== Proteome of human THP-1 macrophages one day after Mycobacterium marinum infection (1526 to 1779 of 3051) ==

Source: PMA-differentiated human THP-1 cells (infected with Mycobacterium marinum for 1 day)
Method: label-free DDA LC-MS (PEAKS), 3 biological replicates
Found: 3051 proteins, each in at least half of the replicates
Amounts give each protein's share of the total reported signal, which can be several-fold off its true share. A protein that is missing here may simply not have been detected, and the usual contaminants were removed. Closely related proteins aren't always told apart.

rank	gene_name	share (ppm)	found_in
1526	CNOT1	38	3/3
1527	CPNE2	38	3/3
1528	COX7C	38	3/3
1529	DERL1	38	3/3
1530	SLC2A1	38	3/3
1531	SCFD1	38	3/3
1532	DOCK2	38	3/3
1533	GYG1	38	3/3
1534	RNASEH2A	38	3/3
1535	RAB11B	38	3/3
1536	ATP6V1F	38	3/3
1537	BAG2	38	3/3
1538	EDF1	38	3/3
1539	IAH1	38	2/3
1540	DNAJB1	38	3/3
1541	MT-ATP8	37	3/3
1542	GLMN	37	3/3
1543	GLB1	37	3/3
1544	SUPT5H	37	3/3
1545	NDUFB11	37	3/3
1546	CD2AP	37	3/3
1547	RCC1	37	3/3
1548	DUSP3	37	3/3
1549	NIT1	37	3/3
1550	EIF1	37	3/3
1551	TCOF1	37	3/3
1552	SEPHS1	37	3/3
1553	SEC23IP	36	3/3
1554	MARCKSL1	36	3/3
1555	LUC7L3	36	3/3
1556	STXBP3	36	3/3
1557	HINT2	36	3/3
1558	DDX42	36	3/3
1559	NUP153	36	3/3
1560	TUBB3	36	3/3
1561	MAP2K2	36	3/3
1562	GAR1	36	3/3
1563	WBP2	36	3/3
1564	CBX5	36	3/3
1565	AARS2	36	3/3
1566	AAK1	36	3/3
1567	COPS5	35	3/3
1568	UQCR10	35	3/3
1569	GBP7	35	3/3
1570	TGOLN2	35	3/3
1571	BLVRB	35	3/3
1572	NAE1	35	3/3
1573	MRPL11	35	3/3
1574	SCAMP1	35	3/3
1575	TFRC	35	3/3
1576	PFDN4	35	3/3
1577	GTPBP4	35	3/3
1578	STAU1	35	3/3
1579	SNX1	35	3/3
1580	DDAH2	35	3/3
1581	ACAA1	35	3/3
1582	ZNF622	35	3/3
1583	RAB3GAP2	35	3/3
1584	NDUFA5	34	3/3
1585	GFUS	34	3/3
1586	MAP4K4	34	3/3
1587	TBCB	34	3/3
1588	PSIP1	34	3/3
1589	NUP155	34	3/3
1590	ABHD16A	34	3/3
1591	ACTL6A	34	3/3
1592	TFAM	34	3/3
1593	ITGB5	34	3/3
1594	GATAD2B	34	3/3
1595	SACM1L	34	3/3
1596	LPCAT2	34	3/3
1597	ZFR	33	3/3
1598	HK2	33	3/3
1599	H3-7	33	3/3
1600	GNL3	33	3/3
1601	HIBADH	33	3/3
1602	NDUFA13	33	3/3
1603	IGF2R	33	3/3
1604	GIGYF2	33	3/3
1605	HMGCS1	33	3/3
1606	STOM	32	3/3
1607	CD81	32	3/3
1608	FIP1L1	32	3/3
1609	SULT1A1	32	3/3
1610	SEC24D	32	3/3
1611	RLF	32	3/3
1612	MGAT1	32	3/3
1613	PAPSS1	32	3/3
1614	SPATS2L	32	3/3
1615	MTX2	32	3/3
1616	ARHGAP25	32	3/3
1617	CYBB	32	3/3
1618	VTA1	32	3/3
1619	UFD1	32	3/3
1620	REEP5	32	3/3
1621	DCP1A	32	3/3
1622	NUP205	31	3/3
1623	OSGEP	31	3/3
1624	NR3C1	31	3/3
1625	EBNA1BP2	31	3/3
1626	MEF2D	31	3/3
1627	CHERP	31	3/3
1628	BRIX1	31	3/3
1629	CSTF2	31	3/3
1630	ACSL3	31	3/3
1631	CDK6	31	3/3
1632	CTNNBL1	31	3/3
1633	RRP12	31	3/3
1634	CIAPIN1	31	3/3
1635	RAB5B	31	3/3
1636	SZRD1	31	3/3
1637	IPO4	31	3/3
1638	TATDN1	31	3/3
1639	SLC1A5	31	3/3
1640	NDUFA10	30	3/3
1641	LARP4B	30	3/3
1642	SAFB	30	3/3
1643	EPHX1	30	3/3
1644	CDKN2C	30	3/3
1645	AP2A2	30	3/3
1646	UBE2G2	30	3/3
1647	CMTR1	30	3/3
1648	PPP6R1	30	3/3
1649	ERBIN	30	3/3
1650	GOLGA2	30	3/3
1651	ATP6V0C	30	3/3
1652	RABEP1	30	3/3
1653	DENR	30	3/3
1654	RAB35	30	3/3
1655	RPS6KA3	30	3/3
1656	RCSD1	30	3/3
1657	SNTB1	29	3/3
1658	SNF8	29	3/3
1659	TXLNA	29	3/3
1660	TMED5	29	3/3
1661	DIS3	29	3/3
1662	IK	29	3/3
1663	ANKRD44	29	3/3
1664	EIF2B1	29	3/3
1665	FKBP15	29	3/3
1666	HGS	29	3/3
1667	YTHDF2	29	3/3
1668	NCAM1	29	3/3
1669	KPNA2	29	3/3
1670	CTSZ	29	3/3
1671	PELP1	29	3/3
1672	PTRHD1	29	3/3
1673	PSMD9	29	3/3
1674	ABR	29	3/3
1675	RBBP6	29	3/3
1676	NUDT3	29	3/3
1677	SNW1	29	3/3
1678	PHF5A	29	3/3
1679	RPS27L	28	3/3
1680	YTHDF3	28	3/3
1681	DRAP1	28	3/3
1682	PPP1R18	28	3/3
1683	DYNLT1	28	3/3
1684	RICTOR	28	3/3
1685	GNL1	28	3/3
1686	AGFG1	28	3/3
1687	BZW2	28	3/3
1688	SART3	28	3/3
1689	PBDC1	28	3/3
1690	WASHC2A	28	3/3
1691	IPO9	28	3/3
1692	GPNMB	28	3/3
1693	SYK	28	3/3
1694	MB	28	3/3
1695	CSNK2A2	28	3/3
1696	MAP2K3	28	3/3
1697	GOLT1B	28	3/3
1698	PURA	28	3/3
1699	RAVER1	28	3/3
1700	GTF2F2	28	3/3
1701	SLK	28	3/3
1702	UBE2Z	27	3/3
1703	SQSTM1	27	3/3
1704	ACO1	27	3/3
1705	NRBP1	27	3/3
1706	GNA13	27	3/3
1707	PTPN11	27	3/3
1708	DNASE2	27	3/3
1709	EPN1	27	3/3
1710	MTREX	27	3/3
1711	NUP133	27	3/3
1712	GTF2B	27	3/3
1713	MTHFD1L	27	3/3
1714	NHP2	27	3/3
1715	CISD2	27	3/3
1716	TOR1AIP2	27	3/3
1717	FKBP5	27	3/3
1718	PMM2	27	3/3
1719	HACD3	27	3/3
1720	CD300A	27	3/3
1721	PRPF31	26	3/3
1722	RAE1	26	3/3
1723	MAPK14	26	3/3
1724	NDUFS4	26	3/3
1725	WIPF1	26	3/3
1726	SEPTIN6	26	3/3
1727	GMPPB	26	3/3
1728	HLA-E	26	3/3
1729	RAB6A	26	3/3
1730	LAIR1	26	3/3
1731	OPLAH	26	3/3
1732	TRIR	26	3/3
1733	NDUFV2	26	3/3
1734	ITGAM	25	3/3
1735	STK26	25	3/3
1736	SLC37A2	25	3/3
1737	CDK5RAP3	25	3/3
1738	SLTM	25	3/3
1739	CPNE3	25	3/3
1740	SERPINB8	25	3/3
1741	CLINT1	25	3/3
1742	AIF1	25	3/3
1743	METAP2	25	3/3
1744	CCDC47	25	3/3
1745	ATAD3A	25	3/3
1746	TOP2B	25	3/3
1747	HMBS	25	3/3
1748	PDCL3	25	3/3
1749	POLR1C	25	3/3
1750	NDUFC2	24	3/3
1751	NDUFS6	24	3/3
1752	ENOPH1	24	3/3
1753	EIF2B5	24	3/3
1754	TRIP13	24	3/3
1755	VMP1	24	3/3
1756	POLR2B	24	3/3
1757	CKAP5	24	3/3
1758	RPE	24	3/3
1759	IFI44L	24	3/3
1760	TSR1	24	3/3
1761	BPNT1	24	3/3
1762	IRF5	24	3/3
1763	XPO7	24	3/3
1764	OGA	24	3/3
1765	SLC35B2	24	3/3
1766	SLC25A11	24	3/3
1767	ACOT9	24	3/3
1768	DRG1	24	3/3
1769	VPS33B	24	3/3
1770	PEPD	23	3/3
1771	EIF2B4	23	3/3
1772	PARP12	23	3/3
1773	PPP1R9B	23	3/3
1774	RAB18	23	3/3
1775	TBCE	23	3/3
1776	WBP11	23	3/3
1777	CTNND1	23	3/3
1778	XRN1	23	3/3
1779	PTER	23	3/3